**Lysine-rich coiled-coil protein 1 (KRCC1), Homo sapiens**

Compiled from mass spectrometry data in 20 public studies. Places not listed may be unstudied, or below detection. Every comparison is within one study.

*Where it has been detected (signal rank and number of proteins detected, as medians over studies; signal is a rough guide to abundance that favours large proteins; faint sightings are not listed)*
2-cell embryo: rank 4000 of 6100 (1 study)
MDA-MB-468 cells: rank 7400 of 11000 (1 study)

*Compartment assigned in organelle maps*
nucleus: NCI-H2009 cells, NCI-H727 cells

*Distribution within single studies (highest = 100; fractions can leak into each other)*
HCC70 cells 100, MCF7 cells 86, HCC1569 cells 76, HCC1954 cells 67, down to BT-549 cells 49
HCC1419 cells 100, MCF7 cells 91, CAL-51 cells 77, HCC1143 cells 75, down to BT-20 cells 51
COG-LL-402h cells 100, HPB-ALL cells 91, MOLT-14 cells 87, Kasumi-9 cells 86, down to CCRF-SB cells 33

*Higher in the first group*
vemurafenib (24 h) vs untreated — human A375 melanoma cells — 2.5x (n=3)
gefitinib (48 h) vs untreated, both with control siRNA — human A431 epidermoid carcinoma cells — 1.4x (n=3)
doxycycline-induced AFG3L2 E408Q vs uninduced (DMSO) — human HEK cells with inducible His-tagged AFG3L2 — 1.6x (n=5)
MG132 (from 2 h after infection) vs no MG132, in vaccinia virus infection at 12 h — human HFFF-TERT fibroblasts — 2.5x (n=3)
day 3 of neuronal differentiation vs undifferentiated iPSCs — human KOLF2.1J iPSCs differentiated into neurons in culture — 2.5x (n=5)
CTCF degradation by IAA (24 h) vs untreated — human SEM B-cell acute lymphoblastic leukemia cells carrying an auxin-inducible degron on CTCF — 1.3x (n=3)
CTCF degradation by IAA (48 h) vs untreated — human SEM B-cell acute lymphoblastic leukemia cells carrying an auxin-inducible degron on CTCF — 1.5x (n=3)
hypoxia vs normoxia, both at pH 7.4 — human SW1222 colorectal cancer cells — 2.6x (n=3)

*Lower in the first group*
EBV infection (2 days) vs uninfected — primary B cells isolated from human peripheral blood and cultured — 2.2x (n=3)
EBV infection (4 days) vs uninfected — primary B cells isolated from human peripheral blood and cultured — 3.4x (n=3)
EBV infection (7 days) vs uninfected — primary B cells isolated from human peripheral blood and cultured — 3x (n=3)
EBV infection (14 days) vs uninfected — primary B cells isolated from human peripheral blood and cultured — 2.8x (n=3)
EBV infection (28 days) vs uninfected — primary B cells isolated from human peripheral blood and cultured — 2.7x (n=3)
SARS-CoV-2 infection (24 h) vs mock — human Calu-3 cells — 1.8x (n=3)
lymphocyte-rich hepatocellular carcinoma vs adjacent normal tissue — formalin-fixed paraffin-embedded liver tissue from patients with hepatocellular carcinoma — 1.5x (n=13)
acidic pH 6.4 vs pH 7.4, both in hypoxia — human SW1222 colorectal cancer cells — 2.1x (n=3)

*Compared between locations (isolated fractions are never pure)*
nucleus vs cytosol, resting cells — Homo sapiens CD4+ T cells — 3.8x higher (n=3)

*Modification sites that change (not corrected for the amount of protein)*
S183 phosphorylation (Q9NPI7): 30 min anti-IgM stimulation vs unstimulated, both with DMSO solvent — human BL-2 Burkitt lymphoma cells — 2.2x higher (n=2)
S183 phosphorylation (Q9NPI7): 10% serum (10 min) vs untreated — human HaCaT cells — 7.5x higher (n=4)
S183 phosphorylation (Q9NPI7): cisplatin for 24 h vs untreated, V5-CT45 cells — human OVCAR5 ovarian cancer cells — 1.8x lower (n=4)
S183 phosphorylation (Q9NPI7): SCF (30 min) vs untreated — human skin-derived mast cells cultured from skin — quantified only in SCF 30 min (n=3)
S183 phosphorylation (Q9NPI7): SCF (30 min) vs untreated — human skin-derived mast cells cultured from foreskin tissue — quantified only in SCF 30 min (n=3)
S183 phosphorylation (Q9NPI7): additional 10% serum (10 min) vs untreated — human SU-DHL-4 cells — 3.7x higher (n=4)